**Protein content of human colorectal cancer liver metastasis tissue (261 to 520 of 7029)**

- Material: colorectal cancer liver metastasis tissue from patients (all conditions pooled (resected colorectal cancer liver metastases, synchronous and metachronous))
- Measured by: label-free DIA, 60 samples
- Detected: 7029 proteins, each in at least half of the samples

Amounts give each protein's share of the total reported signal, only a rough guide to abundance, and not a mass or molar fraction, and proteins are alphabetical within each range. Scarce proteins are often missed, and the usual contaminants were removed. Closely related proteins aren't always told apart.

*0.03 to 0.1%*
Gene	Protein
ABHD14B	Putative protein-lysine deacylase ABHD14B
ACAA2	3-ketoacyl-CoA thiolase, mitochondrial
ACADVL	Very long-chain specific acyl-CoA dehydrogenase, mitochondrial
ACAT1	Acetyl-CoA acetyltransferase, mitochondrial
ACO2	Aconitate hydratase, mitochondrial
ADH4	All-trans-retinol dehydrogenase [NAD(+)] ADH4
ADH5	Alcohol dehydrogenase class-3
AEBP1	Adipocyte enhancer-binding protein 1
AGXT	Alanine--glyoxylate aminotransferase
AIFM1	Apoptosis-inducing factor 1, mitochondrial
AK2	Adenylate kinase 2, mitochondrial
AKR1A1	Aldo-keto reductase family 1 member A1
AKR1C3	Aldo-keto reductase family 1 member C3
AMBP	Protein AMBP
ANP32CP/ANP32A	Putative uncharacterized protein ANP32CP
ANXA11	Annexin A11
ANXA3	Annexin A3
APCS	Serum amyloid P-component
APEX1	DNA repair nuclease/redox regulator APEX1
APMAP	Adipocyte plasma membrane-associated protein
APOA2	Apolipoprotein A-II
APOA4	Apolipoprotein A-IV
APOB	Apolipoprotein B-100
APRT	Adenine phosphoribosyltransferase
ARPC2	Actin-related protein 2/3 complex subunit 2
ARPC3	Actin-related protein 2/3 complex subunit 3
ARPC5	Actin-related protein 2/3 complex subunit 5
ASS1	Argininosuccinate synthase
ATIC	Bifunctional purine biosynthesis protein ATIC
ATP5F1C	ATP synthase F(1) complex subunit gamma, mitochondrial
ATP5F1D	ATP synthase F(1) complex subunit delta, mitochondrial
ATP5PO	ATP synthase peripheral stalk subunit OSCP, mitochondrial
AZGP1	Zinc-alpha-2-glycoprotein
BCAP31	B-cell receptor-associated protein 31
C1QBP	Complement component 1 Q subcomponent-binding protein, mitochondrial
C1QC	Complement C1q subcomponent subunit C
C4BPA	C4b-binding protein alpha chain
C5	Complement C5
CALM2/CALM3/CALM1	Calmodulin-2
CAPZB	F-actin-capping protein subunit beta
CBR1	Carbonyl reductase [NADPH] 1
CCT2	T-complex protein 1 subunit beta
CCT3	T-complex protein 1 subunit gamma
CCT4	T-complex protein 1 subunit delta
CCT7	T-complex protein 1 subunit eta
CD63	CD63 antigen
CDC42	Cell division control protein 42 homolog
CEACAM6	Cell adhesion molecule CEACAM6
CFB	Complement factor B
CFH	Complement factor H
CHMP4B	Charged multivesicular body protein 4b
CKB	Creatine kinase B-type
CKMT1A	Creatine kinase U-type, mitochondrial
CMPK1	UMP-CMP kinase
COL12A1	Collagen alpha-1(XII) chain
COL3A1	Collagen alpha-1(III) chain
COL4A2	Collagen alpha-2(IV) chain
COPA	Coatomer subunit alpha
CORO1A	Coronin-1A
COTL1	Coactosin-like protein
COX5A	Cytochrome c oxidase subunit 5A, mitochondrial
COX6C	Cytochrome c oxidase subunit 6C
CPS1	Carbamoyl-phosphate synthase [ammonia], mitochondrial
CSRP1	Cysteine and glycine-rich protein 1
CTNND1	Catenin delta-1
CTSG	Cathepsin G
CTSZ	Cathepsin Z
CTTN	Src substrate cortactin
CYB5B	Cytochrome b5 type B
CYB5R3	NADH-cytochrome b5 reductase 3
DAD1	Dolichyl-diphosphooligosaccharide--protein glycosyltransferase subunit DAD1
DARS1	Aspartate--tRNA ligase, cytoplasmic
DCN	Decorin
DCXR	L-xylulose reductase
DDOST	Dolichyl-diphosphooligosaccharide--protein glycosyltransferase 48 kDa subunit
DDTL/DDT	D-dopachrome decarboxylase-like protein
DDX17	Probable ATP-dependent RNA helicase DDX17
DECR1	2,4-dienoyl-CoA reductase [(3E)-enoyl-CoA-producing], mitochondrial
DHX9	ATP-dependent RNA helicase A
DLST	Dihydrolipoyllysine-residue succinyltransferase component of 2-oxoglutarate dehydrogenase complex, mitochondrial
DPYSL2	Dihydropyrimidinase-related protein 2
DSTN	Destrin
EBP	3-beta-hydroxysteroid-Delta(8),Delta(7)-isomerase
ECH1	Delta(3,5)-Delta(2,4)-dienoyl-CoA isomerase, mitochondrial
ECHS1	Enoyl-CoA hydratase, mitochondrial
EEF1B2	Elongation factor 1-beta
EEF1D	Elongation factor 1-delta
EIF6	Eukaryotic translation initiation factor 6
ELANE	Neutrophil elastase
ERO1A	ERO1-like protein alpha
ERP29	Endoplasmic reticulum resident protein 29
ESD	S-formylglutathione hydrolase
ETFA	Electron transfer flavoprotein subunit alpha, mitochondrial
ETFB	Electron transfer flavoprotein subunit beta
ETHE1	Persulfide dioxygenase ETHE1, mitochondrial
EWSR1	RNA-binding protein EWS
F2	Prothrombin
FABP5	Fatty acid-binding protein 5
FBLL1	RNA 2'-O-methyltransferase FBLL1
FBN1	Fibrillin-1
FBP1/FBP2	Fructose-1,6-bisphosphatase 1
FKBP1A	Peptidyl-prolyl cis-trans isomerase FKBP1A
FKBP2	Peptidyl-prolyl cis-trans isomerase FKBP2
FTH1	Ferritin heavy chain
FUS	RNA-binding protein FUS
GAA	Lysosomal alpha-glucosidase
GPRC5A	Retinoic acid-induced protein 3
GPX1	Glutathione peroxidase 1
GSR	Glutathione reductase, mitochondrial
GSTA1/GSTA3/GSTA5/…	Glutathione S-transferase A1
H2AZ2/H2AZ1	Histone H2A.V
HADH	Hydroxyacyl-coenzyme A dehydrogenase, mitochondrial
HADHA	Trifunctional enzyme subunit alpha, mitochondrial
HM13	Signal peptide peptidase
HMGB2	High mobility group protein B2
HNRNPDL	Heterogeneous nuclear ribonucleoprotein D-like
HNRNPH1	Heterogeneous nuclear ribonucleoprotein H
HNRNPR	Heterogeneous nuclear ribonucleoprotein R
HNRNPUL2	Heterogeneous nuclear ribonucleoprotein U-like protein 2
HSD17B10	3-hydroxyacyl-CoA dehydrogenase type-2
HSD17B4	Peroxisomal multifunctional enzyme type 2
HSPG2	Basement membrane-specific heparan sulfate proteoglycan core protein
IDH1	Isocitrate dehydrogenase [NADP] cytoplasmic
IGHG4	Immunoglobulin heavy constant gamma 4
IGKV3D-11/IGKV3-11	Immunoglobulin kappa variable 3D-11
IGLL5/IGLC1/IGLC3/…	Immunoglobulin lambda-like polypeptide 5
ILF2	Interleukin enhancer-binding factor 2
IMMT	MICOS complex subunit MIC60
IQGAP1	Ras GTPase-activating-like protein IQGAP1
ITGB1	Integrin beta-1
ITIH1	Inter-alpha-trypsin inhibitor heavy chain H1
ITIH2	Inter-alpha-trypsin inhibitor heavy chain H2
KNG1	Kininogen-1
KRT20	Keratin, type I cytoskeletal 20
LAMB1	Laminin subunit beta-1
LAMP1	Lysosome-associated membrane glycoprotein 1
LAMP2	Lysosome-associated membrane glycoprotein 2
LAP3	Cytosol aminopeptidase
LGALS3	Galectin-3
LGALS3BP	Galectin-3-binding protein
LMAN2	Vesicular integral-membrane protein VIP36
LMNB1	Lamin-B1
LPP	Lipoma-preferred partner
LRPPRC	Leucine-rich PPR motif-containing protein, mitochondrial
LRRC59	Leucine-rich repeat-containing protein 59
LYPLA1	Acyl-protein thioesterase 1
LYZ	Lysozyme C
MARCKS	Myristoylated alanine-rich C-kinase substrate
MGST1	Microsomal glutathione S-transferase 1
MGST3	Glutathione S-transferase 3, mitochondrial
MTHFD1	C-1-tetrahydrofolate synthase, cytoplasmic
NACA	Nascent polypeptide-associated complex subunit alpha
NAMPT	Nicotinamide phosphoribosyltransferase
NONO	Non-POU domain-containing octamer-binding protein
OLFM4	Olfactomedin-4
PA2G4	Proliferation-associated protein 2G4
PABPC1L/PABPC1	Polyadenylate-binding protein 1-like
PCBP2	Poly(rC)-binding protein 2
PCK2	Phosphoenolpyruvate carboxykinase [GTP], mitochondrial
PGLS	6-phosphogluconolactonase
PGRMC1	Membrane-associated progesterone receptor component 1
PHB1	Prohibitin 1
PHB2	Prohibitin-2
PON1	Serum paraoxonase/arylesterase 1
PPA1	Inorganic pyrophosphatase
PPA2	Inorganic pyrophosphatase 2, mitochondrial
PPP2CB/PPP2CA	Serine/threonine-protein phosphatase 2A catalytic subunit beta isoform
PRKCSH	Glucosidase 2 subunit beta
PRTN3	Myeloblastin
PSMA1	Proteasome subunit alpha type-1
PSMA6	Proteasome subunit alpha type-6
PSMA7	Proteasome subunit alpha type-7
PSMB1	Proteasome subunit beta type-1
RAB6A	Ras-related protein Rab-6A
RAB7A	Ras-related protein Rab-7a
RAC2	Ras-related C3 botulinum toxin substrate 2
RNH1	Ribonuclease inhibitor
RPL10A	Large ribosomal subunit protein uL1
RPL13	Large ribosomal subunit protein eL13
RPL13AP3/RPL13A	Putative ribosomal protein uL13-like
RPL15	Large ribosomal subunit protein eL15
RPL17	Large ribosomal subunit protein uL22
RPL18A	Large ribosomal subunit protein eL20
RPL19	Large ribosomal subunit protein eL19
RPL23	Large ribosomal subunit protein uL14
RPL23A	Large ribosomal subunit protein uL23
RPL27	Large ribosomal subunit protein eL27
RPL29	Large ribosomal subunit protein eL29
RPL30	Large ribosomal subunit protein eL30
RPL31	Large ribosomal subunit protein eL31
RPL34	Large ribosomal subunit protein eL34
RPL35	Large ribosomal subunit protein uL29
RPL7	Large ribosomal subunit protein uL30
RPL8	Large ribosomal subunit protein uL2
RPLP0	Large ribosomal subunit protein uL10
RPLP2	Large ribosomal subunit protein P2
RPN2	Dolichyl-diphosphooligosaccharide--protein glycosyltransferase subunit 2
RPS10	Small ribosomal subunit protein eS10
RPS12	Small ribosomal subunit protein eS12
RPS15A	Small ribosomal subunit protein uS8
RPS19	Small ribosomal subunit protein eS19
RPS2	Small ribosomal subunit protein uS5
RPS23	Small ribosomal subunit protein uS12
RPS24	Small ribosomal subunit protein eS24
RPS26P11/RPS26	Putative ribosomal protein eS26-like
RPS3A	Small ribosomal subunit protein eS1
RPS4Y2/RPS4X	Small ribosomal subunit protein eS4, Y isoform 2
RPS5	Small ribosomal subunit protein uS7
RPS7	Small ribosomal subunit protein eS7
S100A10	Protein S100-A10
S100A11	Protein S100-A11
S100A4	Protein S100-A4
S100P	Protein S100-P
SELENBP1	Methanethiol oxidase
SEPTIN2	Septin-2
SEPTIN7	Septin-7
SERPINB1	Leukocyte elastase inhibitor
SERPINB6	Serpin B6
SERPINC1	Antithrombin-III
SERPINF1	Pigment epithelium-derived factor
SERPINF2	Alpha-2-antiplasmin
SERPING1	Plasma protease C1 inhibitor
SERPINH1	Serpin H1
SET	Protein SET
SFPQ	Splicing factor, proline- and glutamine-rich
SH3BGRL3	SH3 domain-binding glutamic acid-rich-like protein 3
SHMT2	Serine hydroxymethyltransferase, mitochondrial
SLC25A24	Mitochondrial adenyl nucleotide antiporter SLC25A24
SLC25A6	ADP/ATP translocase 3
SLC2A1	Solute carrier family 2, facilitated glucose transporter member 1
SND1	Staphylococcal nuclease domain-containing protein 1
SNRPD3	Small nuclear ribonucleoprotein Sm D3
SPTAN1	Spectrin alpha chain, non-erythrocytic 1
SPTBN1	Spectrin beta chain, non-erythrocytic 1
SRSF1	Serine/arginine-rich splicing factor 1
SRSF3	Serine/arginine-rich splicing factor 3
SRSF6/SRSF4	Serine/arginine-rich splicing factor 6
SSR4	Translocon-associated protein subunit delta
STIP1	Stress-induced-phosphoprotein 1
STOM	Stomatin
STOML2	Stomatin-like protein 2, mitochondrial
SUCLG1	Succinate--CoA ligase [ADP/GDP-forming] subunit alpha, mitochondrial
SYNCRIP	Heterogeneous nuclear ribonucleoprotein Q
THBS1	Thrombospondin-1
THBS2	Thrombospondin-2
THY1	Thy-1 membrane glycoprotein
TLN1	Talin-1
TMEM109	Voltage-gated monoatomic cation channel TMEM109
TPP1	Tripeptidyl-peptidase 1
TSPO	Translocator protein
TST	Thiosulfate sulfurtransferase
TXNDC5	Thioredoxin domain-containing protein 5
TYMP	Thymidine phosphorylase
UBE2N	Ubiquitin-conjugating enzyme E2 N
UQCRB	Cytochrome b-c1 complex subunit 7
UQCRC1	Cytochrome b-c1 complex subunit 1, mitochondrial
UQCRFS1P1/UQCRFS1	Putative cytochrome b-c1 complex subunit Rieske-like protein 1
VCAN	Versican core protein
VCL	Vinculin
XRCC5	X-ray repair cross-complementing protein 5